# Arabidopsis thaliana SEC13A – Protein transport protein SEC13 homolog A

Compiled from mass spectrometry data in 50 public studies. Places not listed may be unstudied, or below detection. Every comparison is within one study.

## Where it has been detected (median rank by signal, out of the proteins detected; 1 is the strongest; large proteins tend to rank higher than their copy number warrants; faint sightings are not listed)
seed; #890 of 7800 (1 study)
cell suspension culture; #910 of 4800 (1 study)
dry seed; #890 of 2800 (1 study)
root; #1400 of 5700 (6 studies, 550 to 2100)
seedling; #1500 of 4700 (12 studies, middle half 1300 to 1700)
shoot; #1700 of 5200 (4 studies, 1300 to 2500)
leaf; #1300 of 2800 (9 studies, middle half 1100 to 1600)
rosette; #1400 of 3100 (4 studies, 740 to 2800)
mature pollen; #1600 of 3700 (1 study)
whole plant; #1800 of 4600 (5 studies, 990 to 7000)
leaf epidermis; #1600 of 3700 (1 study)
cultured cells; #1600 of 3500 (3 studies, 1400 to 1900)
leaf epidermis (Arabidopsis thaliana with Fusarium graminearum); #1800 of 3600 (1 study)
seedling (Arabidopsis thaliana with Actinacidiphila bryophytorum); #1500 of 2400 (1 study)
seedling (Arabidopsis thaliana with Actinacidiphila cocklensis); #1600 of 2400 (1 study)

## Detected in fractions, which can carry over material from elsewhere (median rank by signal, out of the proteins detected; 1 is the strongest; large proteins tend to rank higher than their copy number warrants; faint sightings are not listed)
cultured cells, clathrin-coated vesicles; #520 of 3400 (1 study)
seed, monosomes; #750 of 6300 (1 study)
seed, polysomes; #680 of 5300 (1 study)
cell suspension culture, soluble fraction; #910 of 6000 (1 study)
chloroplasts; #930 of 3700 (1 study)
root, plasma membrane; #1300 of 4800 (1 study)

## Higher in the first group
150 mM NaCl for 2 days vs untreated, in Col-0, in seedlings of Arabidopsis thaliana Col-0: 1.9x (n=3)
lincomycin vs untreated, in Col-0, in 6-day-old Arabidopsis thaliana Col-0 seedlings: 2.3x (n=3)
nitrogen starvation vs control with nitrogen, in atg5 knockout, in Arabidopsis thaliana plants: 1.7x (n=4)
nitrogen starvation vs control with nitrogen, in atg7 knockout, in Arabidopsis thaliana plants: 1.6x (n=4)

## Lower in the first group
Cvi-0 vs Col-0, imbibed seeds, monosomal fraction, in seeds of Arabidopsis thaliana accession Cvi-0 vs seeds of Arabidopsis thaliana accession Col-0: 5.1x (n=3)
Cvi-0 vs Col-0, imbibed seeds, polysomal fraction, in seeds of Arabidopsis thaliana accession Cvi-0 vs seeds of Arabidopsis thaliana accession Col-0: 7.1x (n=3)
nitrogen starvation vs control with nitrogen, in atg8 nine-gene mutant, in Arabidopsis thaliana plants: 4.3x (n=4)